Title: A0A0R0J464 (Malonate--CoA ligase), Glycine max

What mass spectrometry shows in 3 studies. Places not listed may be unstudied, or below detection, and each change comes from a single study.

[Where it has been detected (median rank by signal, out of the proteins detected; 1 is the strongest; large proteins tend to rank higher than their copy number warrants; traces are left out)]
- alternative protein food	no. 1700 of 4300 (1 study)
- seed	no. 1500 of 3500 (1 study)
- leaf	no. 3600 of 7200 (1 study)